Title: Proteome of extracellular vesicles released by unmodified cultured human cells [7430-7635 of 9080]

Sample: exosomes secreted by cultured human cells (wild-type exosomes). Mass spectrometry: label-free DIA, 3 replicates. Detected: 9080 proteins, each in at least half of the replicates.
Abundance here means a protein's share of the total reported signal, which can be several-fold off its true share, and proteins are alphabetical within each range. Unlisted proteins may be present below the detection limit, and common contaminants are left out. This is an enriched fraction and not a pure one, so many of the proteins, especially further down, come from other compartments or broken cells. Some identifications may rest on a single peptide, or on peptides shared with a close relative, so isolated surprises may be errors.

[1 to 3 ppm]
AASS (Alpha-aminoadipic semialdehyde synthase, mitochondrial) — annotated in: mitochondrion
ABCB6 (ATP-binding cassette sub-family B member 6) — annotated in: cell membrane and mitochondrion
ABHD4 ((Lyso)-N-acylphosphatidylethanolamine lipase)
ADAMTS8 (A disintegrin and metalloproteinase with thrombospondin motifs 8) — annotated in: secreted and extracellular space
ALG2 (Alpha-1,3/1,6-mannosyltransferase ALG2) — annotated in: endoplasmic reticulum
ANKDD1A (Ankyrin repeat and death domain-containing protein 1A)
ANKRD26 (Ankyrin repeat domain-containing protein 26)
APBA3 (Amyloid-beta A4 precursor protein-binding family A member 3) — annotated in: cytoplasm and perinuclear region
APC (Adenomatous polyposis coli protein) — annotated in: cell junction and adherens junction
APOL2 (Apolipoprotein L2) — annotated in: cytoplasm
ARHGAP33 (Rho GTPase-activating protein 33)
ARPIN (Arpin) — annotated in: cell projection and lamellipodium
ARSA (Arylsulfatase A) — annotated in: endoplasmic reticulum and lysosome
ASXL1 (Polycomb group protein ASXL1) — annotated in: nucleus
ATG10 (Ubiquitin-like-conjugating enzyme ATG10) — annotated in: cytoplasm
B3GNT8 (UDP-GlcNAc:betaGal beta-1,3-N-acetylglucosaminyltransferase 8) — annotated in: Golgi
BAK1 (Bcl-2 homologous antagonist/killer) — annotated in: mitochondrion
BAMBI (BMP and activin membrane-bound inhibitor homolog) — annotated in: membrane
BARD1 (BRCA1-associated RING domain protein 1) — annotated in: nucleus
BBIP1 (BBSome-interacting protein 1) — annotated in: cell projection and cilium
BBS10 (BBSome complex assembly protein BBS10) — annotated in: cell projection and cilium
BICD1 (Protein bicaudal D homolog 1) — annotated in: Golgi
BRI3 (Membrane protein BRI3) — annotated in: lysosome and cytoplasm
BRMS1 (Breast cancer metastasis-suppressor 1) — annotated in: nucleus and cytoplasm
C11orf52 (Uncharacterized protein C11orf52)
C4BPA (C4b-binding protein alpha chain) — annotated in: secreted
CALD1 (Caldesmon) — annotated in: cytoplasm and cytoskeleton
CASP9 (Caspase-9)
CC2D2A (Coiled-coil and C2 domain-containing protein 2A) — annotated in: cytoplasm and cytoskeleton
CCDC117 (Coiled-coil domain-containing protein 117) — annotated in: cytoplasm and cytoskeleton
CCDC126 (Coiled-coil domain-containing protein 126) — annotated in: secreted
CCDC178 (Coiled-coil domain-containing protein 178)
CCDC86 (Coiled-coil domain-containing protein 86) — annotated in: nucleus and chromosome
CCNT2 (Cyclin-T2) — annotated in: cytoplasm and perinuclear region
CDC25B (M-phase inducer phosphatase 2) — annotated in: cytoplasm and cytoskeleton
CENPV (Centromere protein V) — annotated in: chromosome and centromere
CETN3 (Centrin-3) — annotated in: cytoplasm and cytoskeleton
CFDP1 (Craniofacial development protein 1) — annotated in: chromosome and centromere
CHAC2 (Glutathione-specific gamma-glutamylcyclotransferase 2) — annotated in: cytoplasm and cytosol
CHD6 (Chromodomain-helicase-DNA-binding protein 6) — annotated in: nucleus and nucleoplasm
CHST13 (Carbohydrate sulfotransferase 13) — annotated in: Golgi
CIZ1 (Cip1-interacting zinc finger protein) — annotated in: nucleus
CLIP2 (CAP-Gly domain-containing linker protein 2) — annotated in: cytoplasm and cytoskeleton
CNTLN (Centlein) — annotated in: cytoplasm and cytoskeleton
COA3 (Cytochrome c oxidase assembly factor 3 homolog, mitochondrial) — annotated in: mitochondrion
COL6A3 (Collagen alpha-3(VI) chain) — annotated in: secreted and extracellular space
CPAMD8 (C3 and PZP-like alpha-2-macroglobulin domain-containing protein 8) — annotated in: secreted and cell membrane
CPLANE1 (Ciliogenesis and planar polarity effector 1) — annotated in: membrane and cell projection
CRTC1 (CREB-regulated transcription coactivator 1) — annotated in: cytoplasm and nucleus
CTCF (Transcriptional repressor CTCF) — annotated in: nucleus and nucleoplasm
DALRD3 (DALR anticodon-binding domain-containing protein 3)
DCAF12 (DDB1- and CUL4-associated factor 12) — annotated in: cytoplasm and cytoskeleton
DDR1 (Epithelial discoidin domain-containing receptor 1) — annotated in: cell membrane and secreted
DDR2 (Discoidin domain-containing receptor 2) — annotated in: cell membrane
DENND3 (DENN domain-containing protein 3) — annotated in: cytoplasm
DHODH (Dihydroorotate dehydrogenase (quinone), mitochondrial) — annotated in: mitochondrion
DHRS1 (Dehydrogenase/reductase SDR family member 1) — annotated in: endoplasmic reticulum
DTWD1 (tRNA-uridine aminocarboxypropyltransferase 1) — annotated in: nucleus
EEF1AKMT2 (EEF1A lysine methyltransferase 2) — annotated in: cytoplasm and nucleus
ELFN1 (Protein ELFN1) — annotated in: membrane and cell projection
EMC7 (Endoplasmic reticulum membrane protein complex subunit 7) — annotated in: endoplasmic reticulum
ENTR1 (Endosome-associated-trafficking regulator 1) — annotated in: cytoplasm and early endosome
EPM2A (Laforin) — annotated in: cytoplasm and endoplasmic reticulum
ERLEC1 (Endoplasmic reticulum lectin 1) — annotated in: endoplasmic reticulum
EWSR1 (RNA-binding protein EWS) — annotated in: nucleus and cytoplasm
FAM118B (Protein FAM118B) — annotated in: nucleus and cajal body
FAM171B (Protein FAM171B) — annotated in: cytoplasmic granule and membrane
FAM174A (Membrane protein FAM174A) — annotated in: membrane
FBXL16 (F-box/LRR-repeat protein 16)
FBXL4 (F-box/LRR-repeat protein 4) — annotated in: cytoplasm and nucleus
FEZ1 (Fasciculation and elongation protein zeta-1) — annotated in: cytoplasm and cytoskeleton
FLYWCH2 (FLYWCH family member 2)
FNDC3A (Fibronectin type-III domain-containing protein 3A) — annotated in: Golgi
FRMD4A (FERM domain-containing protein 4A) — annotated in: cytoplasm and cytoskeleton
FXYD6 (FXYD domain-containing ion transport regulator 6) — annotated in: cell membrane
GALE (UDP-glucose 4-epimerase)
GGNBP2 (Gametogenetin-binding protein 2) — annotated in: cytoplasmic vesicle
GHITM (Growth hormone-inducible transmembrane protein) — annotated in: mitochondrion
GK/GK3 (Glycerol kinase) — annotated in: mitochondrion and nucleus
GOLM2 (Protein GOLM2) — annotated in: membrane
GON7 (EKC/KEOPS complex subunit GON7) — annotated in: nucleus
GRIA4 (Glutamate receptor 4) — annotated in: cell membrane and postsynaptic cell membrane
GTF2E2 (Transcription initiation factor IIE subunit beta) — annotated in: nucleus
HIBADH (3-hydroxyisobutyrate dehydrogenase, mitochondrial) — annotated in: mitochondrion
HMGXB3 (HMG domain-containing protein 3) — annotated in: nucleus
IPPK (Inositol-pentakisphosphate 2-kinase) — annotated in: cytoplasm and nucleus
ISL2 (Insulin gene enhancer protein ISL-2) — annotated in: nucleus
KATNAL1 (Katanin p60 ATPase-containing subunit A-like 1) — annotated in: cytoplasm and cytoskeleton
KIAA0232 (Uncharacterized protein KIAA0232)
L1CAM (Neural cell adhesion molecule L1) — annotated in: cell membrane and cell projection
LAMC3 (Laminin subunit gamma-3) — annotated in: secreted and extracellular space
LGR5 (Leucine-rich repeat-containing G-protein coupled receptor 5) — annotated in: cell membrane and Golgi
LMF2 (Lipase maturation factor 2) — annotated in: endoplasmic reticulum
LMO7 (LIM domain only protein 7)
LRPAP1 (Alpha-2-macroglobulin receptor-associated protein) — annotated in: rough endoplasmic reticulum lumen and endoplasmic reticulum
MARCHF7 (E3 ubiquitin-protein ligase MARCHF7) — annotated in: cytoplasm
MCRIP2 (MAPK regulated corepressor interacting protein 2) — annotated in: cytoplasm and stress granule
MDGA2 (MAM domain-containing glycosylphosphatidylinositol anchor protein 2) — annotated in: cell membrane
MED26 (Mediator of RNA polymerase II transcription subunit 26) — annotated in: nucleus
METTL25B (Methyltransferase-like protein 25B) — annotated in: membrane
MGST1 (Microsomal glutathione S-transferase 1) — annotated in: endoplasmic reticulum and mitochondrion
MKNK1 (MAP kinase-interacting serine/threonine-protein kinase 1) — annotated in: cytoplasm and nucleus
MPHOSPH8 (M-phase phosphoprotein 8) — annotated in: nucleus and chromosome
MRM3 (rRNA methyltransferase 3, mitochondrial) — annotated in: mitochondrion
MZT2A (Mitotic-spindle organizing protein 2A) — annotated in: cytoplasm and cytoskeleton
NAGPA (N-acetylglucosamine-1-phosphodiester alpha-N-acetylglucosaminidase) — annotated in: Golgi
NAPB (Beta-soluble NSF attachment protein) — annotated in: membrane
NAT14 (Probable N-acetyltransferase 14) — annotated in: membrane
NDUFA12 (NADH dehydrogenase [ubiquinone] 1 alpha subcomplex subunit 12) — annotated in: mitochondrion
NDUFAB1 (Acyl carrier protein, mitochondrial) — annotated in: mitochondrion
NFIC (Nuclear factor 1 C-type) — annotated in: nucleus
NOP53 (Ribosome biogenesis protein NOP53) — annotated in: nucleus and nucleolus
NOVA2 (RNA-binding protein Nova-2) — annotated in: nucleus
NPPC (C-type natriuretic peptide) — annotated in: secreted
NUDT9 (ADP-ribose pyrophosphatase, mitochondrial) — annotated in: mitochondrion
ORAI1 (Calcium release-activated calcium channel protein 1) — annotated in: cell membrane and basolateral cell membrane
OSCP1 (Protein OSCP1) — annotated in: basal cell membrane
PAK6 (Serine/threonine-protein kinase PAK 6) — annotated in: cytoplasm and nucleus
PAQR3 (Progestin and adipoQ receptor family member 3) — annotated in: Golgi
PCDH19 (Protocadherin-19) — annotated in: cell membrane
PCSK7 (Proprotein convertase subtilisin/kexin type 7) — annotated in: Golgi
PDLIM3 (PDZ and LIM domain protein 3) — annotated in: cytoplasm and myofibril
PHACTR2 (Phosphatase and actin regulator 2) — annotated in: membrane
PHIP (PH-interacting protein) — annotated in: nucleus
PHRF1 (PHD and RING finger domain-containing protein 1)
PHYH (Phytanoyl-CoA dioxygenase, peroxisomal) — annotated in: peroxisome
PHYHD1 (Phytanoyl-CoA dioxygenase domain-containing protein 1)
PLA2G15 (Lysosomal phospholipase A and acyltransferase) — annotated in: lysosome and secreted
PLEKHG2 (Pleckstrin homology domain-containing family G member 2)
POLH (DNA polymerase eta) — annotated in: nucleus
POLK (DNA polymerase kappa) — annotated in: nucleus
PPP1R12C (Protein phosphatase 1 regulatory subunit 12C) — annotated in: cytoplasm and cytoskeleton
PPP1R2/PPP1R2B (Protein phosphatase inhibitor 2)
PPP3CC (Serine/threonine-protein phosphatase 2B catalytic subunit gamma isoform) — annotated in: mitochondrion
PRDM6 (Putative histone-lysine N-methyltransferase PRDM6) — annotated in: nucleus
PRELID1 (PRELI domain-containing protein 1, mitochondrial) — annotated in: mitochondrion
PTPN18 (Tyrosine-protein phosphatase non-receptor type 18) — annotated in: nucleus and cytoplasm
PTS (6-pyruvoyl tetrahydrobiopterin synthase)
RAB30 (Ras-related protein Rab-30) — annotated in: membrane and Golgi
RBM15B (Putative RNA-binding protein 15B) — annotated in: nucleus and nucleoplasm
REPIN1 (DNA-binding protein REPIN1) — annotated in: nucleus and cytoplasm
RFX3 (Transcription factor RFX3) — annotated in: nucleus
RFXAP (Regulatory factor X-associated protein) — annotated in: nucleus
RHOU/RHOV (Rho-related GTP-binding protein RhoU) — annotated in: cell membrane and Golgi
RNF157 (E3 ubiquitin ligase RNF157) — annotated in: cytoplasm
RNPEPL1 (Aminopeptidase RNPEPL1)
RPAIN (RPA-interacting protein) — annotated in: cytoplasm and nucleus
RPGRIP1L (Protein fantom) — annotated in: cytoplasm and cytoskeleton
RRP36 (Ribosomal RNA processing protein 36 homolog) — annotated in: nucleus and nucleolus
RSPO1 (R-spondin-1) — annotated in: secreted and nucleus
RTKN2 (Rhotekin-2)
SALL1 (Sal-like protein 1) — annotated in: nucleus
SCAND1 (SCAN domain-containing protein 1) — annotated in: nucleus
SDC3 (Syndecan-3) — annotated in: cell membrane
SERAC1 (Protein SERAC1) — annotated in: mitochondrion and endoplasmic reticulum
SFMBT2 (Scm-like with four MBT domains protein 2) — annotated in: nucleus
SH3BP2 (SH3 domain-binding protein 2)
SLC18B1 (MFS-type transporter SLC18B1) — annotated in: cytoplasmic vesicle and secretory vesicle membrane
SLC19A2 (Thiamine transporter 1) — annotated in: cell membrane
SLC29A2 (Equilibrative nucleoside transporter 2) — annotated in: apical cell membrane and basolateral cell membrane
SLC2A3/SLC2A14 (Solute carrier family 2, facilitated glucose transporter member 3) — annotated in: cell membrane and perikaryon
SLC46A1 (Proton-coupled folate transporter) — annotated in: cell membrane and apical cell membrane
SLC67A1 (Solute carrier family 67 member A1) — annotated in: apical cell membrane
SLC7A8 (Large neutral amino acids transporter small subunit 2) — annotated in: cell membrane and basolateral cell membrane
SPTLC1 (Serine palmitoyltransferase 1) — annotated in: endoplasmic reticulum
SRPRB (Signal recognition particle receptor subunit beta) — annotated in: endoplasmic reticulum
STT3B (Dolichyl-diphosphooligosaccharide--protein glycosyltransferase subunit STT3B) — annotated in: endoplasmic reticulum
STYX (Serine/threonine/tyrosine-interacting protein) — annotated in: nucleus and cytoplasm
SYNGR3 (Synaptogyrin-3) — annotated in: cytoplasmic vesicle and secretory vesicle
TASP1 (Threonine aspartase 1)
TATDN3 (Deoxyribonuclease TATDN3) — annotated in: nucleus
TBC1D8B (TBC1 domain family member 8B) — annotated in: cytoplasm and cytosol
TBKBP1 (TANK-binding kinase 1-binding protein 1)
TCEA2 (Transcription elongation factor A protein 2) — annotated in: nucleus
TCF20 (Transcription factor 20) — annotated in: nucleus
TCTN1 (Tectonic-1) — annotated in: cytoplasm and cytoskeleton
THNSL2 (Threonine synthase-like 2) — annotated in: secreted
TMEM127 (Transmembrane protein 127) — annotated in: cell membrane and cytoplasm
TMEM169 (Transmembrane protein 169) — annotated in: membrane
TMEM43 (Transmembrane protein 43) — annotated in: endoplasmic reticulum and nucleus
TNFRSF21 (Tumor necrosis factor receptor superfamily member 21) — annotated in: cell membrane
TOB2 (Protein Tob2) — annotated in: cytoplasm
TRPS1 (Zinc finger transcription factor Trps1) — annotated in: nucleus
TUSC1 (Tumor suppressor candidate gene 1 protein)
TYRO3 (Tyrosine-protein kinase receptor TYRO3) — annotated in: cell membrane
UBE2L6 (Ubiquitin/ISG15-conjugating enzyme E2 L6)
UBFD1 (Ubiquitin domain-containing protein UBFD1)
UQCC1 (Ubiquinol-cytochrome c reductase complex assembly factor 1) — annotated in: mitochondrion and cytoplasmic vesicle
USP45 (Ubiquitin carboxyl-terminal hydrolase 45) — annotated in: photoreceptor inner segment and cytoplasm
VPS72 (Vacuolar protein sorting-associated protein 72 homolog) — annotated in: nucleus
ZBTB3 (Zinc finger and BTB domain-containing protein 3) — annotated in: nucleus
ZBTB44 (Zinc finger and BTB domain-containing protein 44) — annotated in: nucleus
ZC3H12C (Probable ribonuclease ZC3H12C)
ZDHHC3 (Palmitoyltransferase ZDHHC3) — annotated in: Golgi
ZFAND5 (AN1-type zinc finger protein 5) — annotated in: cytoplasm
ZFAND6 (AN1-type zinc finger protein 6) — annotated in: cytoplasm
ZNF2 (Zinc finger protein 2) — annotated in: nucleus
ZNF343 (Zinc finger protein 343) — annotated in: nucleus
ZNF410 (Zinc finger protein 410) — annotated in: nucleus and chromosome
ZNF414 (Zinc finger protein 414) — annotated in: nucleus
ZNF460 (Zinc finger protein 460) — annotated in: nucleus
ZNF483 (Zinc finger protein 483) — annotated in: nucleus
ZNF561 (Zinc finger protein 561) — annotated in: nucleus
ZNF669 (Zinc finger protein 669) — annotated in: nucleus
ZNF688 (Zinc finger protein 688) — annotated in: nucleus
ZNF783 (Zinc finger protein 783) — annotated in: nucleus